**Prominin 2 (PROM2), Bos taurus**

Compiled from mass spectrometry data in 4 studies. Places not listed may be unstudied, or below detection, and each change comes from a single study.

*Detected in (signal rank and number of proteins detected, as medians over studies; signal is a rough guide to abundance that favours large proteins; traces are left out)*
- embryo — rank 1200 of 1700 (1 study)

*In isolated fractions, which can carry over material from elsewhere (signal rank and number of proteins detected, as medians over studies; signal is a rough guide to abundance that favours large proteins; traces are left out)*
- uterine fluid, extracellular vesicles — rank 110 of 1600 (2 studies, 56 to 170)
- milk, extracellular vesicles — rank 130 of 500 (1 study)